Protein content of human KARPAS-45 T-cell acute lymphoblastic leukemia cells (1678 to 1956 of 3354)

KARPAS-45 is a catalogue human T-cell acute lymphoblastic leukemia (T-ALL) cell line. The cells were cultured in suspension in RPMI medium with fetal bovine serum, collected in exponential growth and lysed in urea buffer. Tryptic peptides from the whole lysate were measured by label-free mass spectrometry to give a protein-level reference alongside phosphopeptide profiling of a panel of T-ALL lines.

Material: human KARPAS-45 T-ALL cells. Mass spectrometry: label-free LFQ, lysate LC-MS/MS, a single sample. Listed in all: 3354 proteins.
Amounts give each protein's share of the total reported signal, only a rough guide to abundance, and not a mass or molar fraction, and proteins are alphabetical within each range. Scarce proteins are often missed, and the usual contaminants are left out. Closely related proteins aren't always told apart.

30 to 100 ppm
  AAGAB (Alpha- and gamma-adaptin-binding protein p34)
  AARSD1 (Alanyl-tRNA editing protein Aarsd1)
  ABI1 (Abl interactor 1)
  ACAA2 (3-ketoacyl-CoA thiolase, mitochondrial)
  ACAD9 (Complex I assembly factor ACAD9, mitochondrial)
  ACOX1 (Peroxisomal acyl-coenzyme A oxidase 1)
  ACTR1B (Beta-centractin)
  ACYP1 (Acylphosphatase-1)
  ADD3 (Gamma-adducin)
  ADISSP (Adipose-secreted signaling protein)
  AK4 (Adenylate kinase 4, mitochondrial)
  AK6 (Adenylate kinase isoenzyme 6)
  AKAP8L (A-kinase anchor protein 8-like)
  ALDH6A1 (Methylmalonate-semialdehyde/malonate-semialdehyde dehydrogenase [acylating], mitochondrial)
  ANKFY1 (Rabankyrin-5)
  ARHGAP45 (Rho GTPase-activating protein 45)
  ARPC1A (Actin-related protein 2/3 complex subunit 1A)
  ASCC1 (Activating signal cointegrator 1 complex subunit 1)
  ATAD1 (Outer mitochondrial transmembrane helix translocase)
  ATG3 (Ubiquitin-like-conjugating enzyme ATG3)
  ATG4B (Cysteine protease ATG4B)
  ATP5MF (ATP synthase F(0) complex subunit f, mitochondrial)
  ATP6V1E1/ATP6V1E2 (V-type proton ATPase subunit E 1)
  AURKB (Aurora kinase B)
  BAG5 (BAG family molecular chaperone regulator 5)
  BAZ1A (Bromodomain adjacent to zinc finger domain protein 1A)
  BOP1 (Ribosome biogenesis protein BOP1)
  BRD2 (Bromodomain-containing protein 2)
  BRD3/BRDT (Bromodomain-containing protein 3)
  BRIX1 (Ribosome biogenesis protein BRX1 homolog)
  CAB39 (Calcium-binding protein 39)
  CAMK2G (Calcium/calmodulin-dependent protein kinase type II subunit gamma)
  CCDC6 (Coiled-coil domain-containing protein 6)
  CD109 (CD109 antigen)
  CD3D (T-cell surface glycoprotein CD3 delta chain)
  CD3G (T-cell surface glycoprotein CD3 gamma chain)
  CDC20 (Cell division cycle protein 20 homolog)
  CDK5RAP3 (CDK5 regulatory subunit-associated protein 3)
  CEP55 (Centrosomal protein of 55 kDa)
  CFDP1 (Craniofacial development protein 1)
  CHAF1A (Chromatin assembly factor 1 subunit A)
  CHD1L (Chromodomain-helicase-DNA-binding protein 1-like)
  CHMP4A (Charged multivesicular body protein 4a)
  CHRAC1 (Chromatin accessibility complex protein 1)
  CKS1B (Cyclin-dependent kinases regulatory subunit 1)
  CLASP1 (CLIP-associating protein 1)
  CLTB (Clathrin light chain B)
  CLUH/PCDHAC2 (Clustered mitochondria protein homolog)
  CMAS (N-acylneuraminate cytidylyltransferase)
  CNOT9 (CCR4-NOT transcription complex subunit 9)
  CNP (2',3'-cyclic-nucleotide 3'-phosphodiesterase)
  COMT (Catechol O-methyltransferase)
  COPS7B (COP9 signalosome complex subunit 7b)
  CUL1 (Cullin-1)
  CUL3 (Cullin-3)
  CWF19L1 (CWF19-like protein 1)
  CXCR4 (C-X-C chemokine receptor type 4)
  DCTN4 (Dynactin subunit 4)
  DHX16 (Pre-mRNA-splicing factor ATP-dependent RNA helicase DHX16)
  DIS3 (Exosome complex exonuclease RRP44)
  DNAJA3 (DnaJ homolog subfamily A member 3, mitochondrial)
  DNAJC2 (DnaJ homolog subfamily C member 2)
  DNPH1 (5-hydroxymethyl-dUMP N-hydrolase)
  DPY30 (Protein dpy-30 homolog)
  DR1 (Protein Dr1)
  DUS3L (tRNA-dihydrouridine(47) synthase [NAD(P)(+)]-like)
  DYNLT1 (Dynein light chain Tctex-type 1)
  EBNA1BP2 (Probable rRNA-processing protein EBP2)
  ECHDC1 (Ethylmalonyl-CoA decarboxylase)
  EDC3 (Enhancer of mRNA-decapping protein 3)
  EED (Polycomb protein EED)
  EHMT2 (Histone-lysine N-methyltransferase EHMT2)
  EIF2B5 (Translation initiation factor eIF2B subunit epsilon)
  ELOVL5 (Very long chain fatty acid elongase 5)
  ELP1 (Elongator complex protein 1)
  EMG1 (Ribosomal RNA small subunit methyltransferase NEP1)
  ENOPH1 (Enolase-phosphatase E1)
  EPS15L1 (Epidermal growth factor receptor substrate 15-like 1)
  ERLIN1 (Erlin-1)
  EXOSC4 (Exosome complex component RRP41)
  EXOSC5 (Exosome complex component RRP46)
  EXOSC6 (Exosome complex component MTR3)
  EZH2 (Histone-lysine N-methyltransferase EZH2)
  FAIM (Fas apoptotic inhibitory molecule 1)
  FAM114A2 (Protein FAM114A2)
  FAM120A/FAM120A2P (Constitutive coactivator of PPAR-gamma-like protein 1)
  FLYWCH2/FLYWCH1 (FLYWCH family member 2)
  FNTA (Protein farnesyltransferase/geranylgeranyltransferase type-1 subunit alpha)
  FTSJ3 (pre-rRNA 2'-O-ribose RNA methyltransferase FTSJ3)
  GABPA (GA-binding protein alpha chain)
  GALNT7 (N-acetylgalactosaminyltransferase 7)
  GAPVD1 (GTPase-activating protein and VPS9 domain-containing protein 1)
  GLIPR2 (Golgi-associated plant pathogenesis-related protein 1)
  GLRX5 (Glutaredoxin-related protein 5, mitochondrial)
  GMFB (Glia maturation factor beta)
  GMPR2 (GMP reductase 2)
  GRK2 (Beta-adrenergic receptor kinase 1)
  GSK3B (Glycogen synthase kinase-3 beta)
  GTF3C4 (General transcription factor 3C polypeptide 4)
  HDDC2 (5'-deoxynucleotidase HDDC2)
  HDHD5 (Haloacid dehalogenase-like hydrolase domain-containing 5)
  HELLS (Lymphoid-specific helicase)
  HEXB (Beta-hexosaminidase subunit beta)
  HMGCS1/HMGCS2 (Hydroxymethylglutaryl-CoA synthase, cytoplasmic)
  IDI1/IDI2 (Isopentenyl-diphosphate Delta-isomerase 1)
  IL2RG (Cytokine receptor common subunit gamma)
  IMPA1 (Inositol monophosphatase 1)
  KIF22 (Kinesin-like protein KIF22)
  KLC2 (Kinesin light chain 2)
  LAMTOR1 (Ragulator complex protein LAMTOR1)
  LEO1 (RNA polymerase-associated protein LEO1)
  LLGL1 (Lethal(2) giant larvae protein homolog 1)
  LRBA (Lipopolysaccharide-responsive and beige-like anchor protein)
  LSM12 (Protein LSM12)
  LYPLA1 (Acyl-protein thioesterase 1)
  MACROD1 (ADP-ribose glycohydrolase MACROD1)
  MAP1LC3B/MAP1LC3B2/MAP1LC3A (Microtubule-associated protein 1 light chain 3 beta)
  MAP4K4 (Mitogen-activated protein kinase kinase kinase kinase 4)
  MEMO1 (Protein MEMO1)
  MESD (LRP chaperone MESD)
  MKI67 (Proliferation marker protein Ki-67)
  MMS19 (MMS19 nucleotide excision repair protein homolog)
  MOB4 (MOB-like protein phocein)
  MPC2 (Mitochondrial pyruvate carrier 2)
  MRE11 (Double-strand break repair protein MRE11)
  MRI1 (Methylthioribose-1-phosphate isomerase)
  MRPL1 (Large ribosomal subunit protein uL1m)
  MRPL15 (Large ribosomal subunit protein uL15m)
  MRPL39 (Large ribosomal subunit protein mL39)
  MRPL4 (Large ribosomal subunit protein uL4m)
  MRPL46 (Large ribosomal subunit protein mL46)
  MRPS27 (Small ribosomal subunit protein mS27)
  MSH2 (DNA mismatch repair protein Msh2)
  MVD (Diphosphomevalonate decarboxylase)
  MYCBP (c-Myc-binding protein)
  MYO18A (Unconventional myosin-XVIIIa)
  NANS (N-acetylneuraminate-9-phosphate synthase)
  NAPG (Gamma-soluble NSF attachment protein)
  NAXE (NAD(P)H-hydrate epimerase)
  NCKAP1L (Nck-associated protein 1-like)
  NDUFA10 (NADH dehydrogenase [ubiquinone] 1 alpha subcomplex subunit 10, mitochondrial)
  NDUFA13 (NADH dehydrogenase [ubiquinone] 1 alpha subcomplex subunit 13)
  NDUFA3 (NADH dehydrogenase [ubiquinone] 1 alpha subcomplex subunit 3)
  NDUFA9 (NADH dehydrogenase [ubiquinone] 1 alpha subcomplex subunit 9, mitochondrial)
  NDUFS6 (NADH dehydrogenase [ubiquinone] iron-sulfur protein 6, mitochondrial)
  NDUFS8 (NADH dehydrogenase [ubiquinone] iron-sulfur protein 8, mitochondrial)
  NDUFV2 (NADH dehydrogenase [ubiquinone] flavoprotein 2, mitochondrial)
  NELFE (Negative elongation factor E)
  NENF (Neudesin)
  NIP7 (60S ribosome subunit biogenesis protein NIP7 homolog)
  NIPSNAP2 (Protein NipSnap homolog 2)
  NT5C2 (Cytosolic purine 5'-nucleotidase)
  NTMT1 (N-terminal Xaa-Pro-Lys N-methyltransferase 1)
  NUFIP2 (FMR1-interacting protein NUFIP2)
  NUP107 (Nuclear pore complex protein Nup107)
  NUP188 (Nucleoporin NUP188)
  NUP35 (Nucleoporin NUP35)
  NUP37 (Nucleoporin Nup37)
  OCIAD2 (OCIA domain-containing protein 2)
  OSBPL11 (Oxysterol-binding protein-related protein 11)
  PAF1 (RNA polymerase II-associated factor 1 homolog)
  PAIP2 (Polyadenylate-binding protein-interacting protein 2)
  PALM2AKAP2 (PALM2-AKAP2 fusion protein)
  PARN (Poly(A)-specific ribonuclease PARN)
  PCID2 (PCI domain-containing protein 2)
  PCLAF (PCNA-associated factor)
  PDCL3 (Phosducin-like protein 3)
  PDXDC1/PDXDC2P (Pyridoxal-dependent decarboxylase domain-containing protein 1)
  PDXP (Chronophin)
  PFDN4 (Prefoldin subunit 4)
  PGM2L1 (Glucose 1,6-bisphosphate synthase)
  PGP (Glycerol-3-phosphate phosphatase)
  PIP4K2A (Phosphatidylinositol 5-phosphate 4-kinase type-2 alpha)
  PKN1 (Serine/threonine-protein kinase N1)
  POFUT1 (GDP-fucose protein O-fucosyltransferase 1)
  POGZ (Pogo transposable element with ZNF domain)
  POLR2C (DNA-directed RNA polymerase II subunit RPB3)
  POLR2E (DNA-directed RNA polymerases I, II, and III subunit RPABC1)
  POLR2G (DNA-directed RNA polymerase II subunit RPB7)
  POLR2J/POLR2J3/POLR2J2 (DNA-directed RNA polymerase II subunit RPB11-a)
  PPIG (Peptidyl-prolyl cis-trans isomerase G)
  PPIL3 (Peptidyl-prolyl cis-trans isomerase-like 3)
  PPIL4 (Peptidyl-prolyl cis-trans isomerase-like 4)
  PPM1A (Protein phosphatase 1A)
  PPP1CC (Serine/threonine-protein phosphatase PP1-gamma catalytic subunit)
  PPP2R5E/PPP2R5B (Serine/threonine-protein phosphatase 2A 56 kDa regulatory subunit epsilon isoform)
  PPP4R3A (Serine/threonine-protein phosphatase 4 regulatory subunit 3A)
  PRKACA/PRKACG (cAMP-dependent protein kinase catalytic subunit alpha)
  PRKRA (Interferon-inducible double-stranded RNA-dependent protein kinase activator A)
  PRPSAP1 (Phosphoribosyl pyrophosphate synthase-associated protein 1)
  PRRC2C (Protein PRRC2C)
  PSME3IP1 (PSME3-interacting protein)
  PSMF1 (Proteasome inhibitor PI31 subunit)
  PTPA (Serine/threonine-protein phosphatase 2A activator)
  PTPRCAP (Protein tyrosine phosphatase receptor type C-associated protein)
  PYCR2 (Pyrroline-5-carboxylate reductase 2)
  PYM1 (Partner of Y14 and mago)
  QPRT (Nicotinate-nucleotide pyrophosphorylase [carboxylating])
  RAD23A (UV excision repair protein RAD23 homolog A)
  RALA (Ras-related protein Ral-A)
  RAP1A (Ras-related protein Rap-1A)
  RBBP9 (Serine hydrolase RBBP9)
  RBM17 (Splicing factor 45)
  RBM22 (Pre-mRNA-splicing factor RBM22)
  RCN1 (Reticulocalbin-1)
  REPS1/REPS2 (RalBP1-associated Eps domain-containing protein 1)
  RIC8A (Chaperone Ric-8A)
  RNF114 (E3 ubiquitin-protein ligase RNF114)
  RNMT (mRNA cap guanine-N(7) methyltransferase)
  ROCK1 (Rho-associated protein kinase 1)
  RPAP3 (RNA polymerase II-associated protein 3)
  RPIA (Ribose-5-phosphate isomerase)
  RPRD2 (Regulation of nuclear pre-mRNA domain-containing protein 2)
  RTCA (RNA 3'-terminal phosphate cyclase)
  RUNX1 (Runt-related transcription factor 1)
  RUNX3 (Runt-related transcription factor 3)
  SAP18 (Histone deacetylase complex subunit SAP18)
  SCAF8 (SR-related and CTD-associated factor 8)
  SCAMP1 (Secretory carrier-associated membrane protein 1)
  SCAMP2 (Secretory carrier-associated membrane protein 2)
  SEC61A1/SEC61A2 (Protein transport protein Sec61 subunit alpha isoform 1)
  SIN3A (Paired amphipathic helix protein Sin3a)
  SLC12A6/SLC12A4 (Solute carrier family 12 member 6)
  SLC25A10 (Mitochondrial dicarboxylate carrier)
  SLC38A2 (Sodium-coupled neutral amino acid symporter 2)
  SLC7A5/SLC7A7 (Large neutral amino acids transporter small subunit 1)
  SMAD4/SREBF2 (Mothers against decapentaplegic homolog 4)
  SORT1 (Sortilin)
  SPC24 (Kinetochore protein Spc24)
  SPN (Leukosialin)
  SREK1 (Splicing regulatory glutamine/lysine-rich protein 1)
  SRPRB (Signal recognition particle receptor subunit beta)
  STK38 (Serine/threonine-protein kinase 38)
  STK39 (STE20/SPS1-related proline-alanine-rich protein kinase)
  STK4 (Serine/threonine-protein kinase 4)
  SUCLG1 (Succinate--CoA ligase [ADP/GDP-forming] subunit alpha, mitochondrial)
  SUGP2 (SURP and G-patch domain-containing protein 2)
  SYPL1 (Synaptophysin-like protein 1)
  TBC1D15 (TBC1 domain family member 15)
  TBCE (Tubulin-specific chaperone E)
  THOC2 (THO complex subunit 2)
  THOC5 (THO complex subunit 5)
  TIA1 (Cytotoxic granule associated RNA binding protein TIA1)
  TIMM8B (Mitochondrial import inner membrane translocase subunit Tim8 B)
  TIMM9 (Mitochondrial import inner membrane translocase subunit Tim9)
  TM9SF4 (Transmembrane 9 superfamily member 4)
  TMED2 (Transmembrane emp24 domain-containing protein 2)
  TMED4 (Transmembrane emp24 domain-containing protein 4)
  TOMM34 (Mitochondrial import receptor subunit TOM34)
  TP53BP1 (TP53-binding protein 1)
  TRAPPC3 (Trafficking protein particle complex subunit 3)
  TRIM24 (Transcription intermediary factor 1-alpha)
  TRIP13 (Pachytene checkpoint protein 2 homolog)
  TRIR (Telomerase RNA component interacting RNase)
  TRMT6 (tRNA (adenine(58)-N(1))-methyltransferase non-catalytic subunit TRM6)
  TTK (Dual specificity protein kinase TTK)
  UBAP2 (Ubiquitin-associated protein 2)
  UBASH3B (Ubiquitin-associated and SH3 domain-containing protein B)
  UBE2L6 (Ubiquitin/ISG15-conjugating enzyme E2 L6)
  UBE2S (Ubiquitin-conjugating enzyme E2 S)
  UCK2 (Uridine-cytidine kinase 2)
  UROD (Uroporphyrinogen decarboxylase)
  USP47 (Ubiquitin carboxyl-terminal hydrolase 47)
  VPS16 (Vacuolar protein sorting-associated protein 16 homolog)
  VPS4A (Vacuolar protein sorting-associated protein 4A)
  WAPL (Wings apart-like protein homolog)
  WAS (Actin nucleation-promoting factor WAS)
  WDR3 (WD repeat-containing protein 3)
  WTAP (Pre-mRNA-splicing regulator WTAP)
  XAB2 (Pre-mRNA-splicing factor SYF1)
  YKT6 (Synaptobrevin homolog YKT6)
  YTHDC1 (YTH domain-containing protein 1)
  YY1/ZFP42 (Transcriptional repressor protein YY1)
  ZC3H15 (Zinc finger CCCH domain-containing protein 15)
  ZCCHC8 (Zinc finger CCHC domain-containing protein 8)
  ZMPSTE24 (CAAX prenyl protease 1 homolog)
  ZNF428 (Zinc finger protein 428)
  ZPR1 (Zinc finger protein ZPR1)
  ZW10 (Centromere/kinetochore protein zw10 homolog)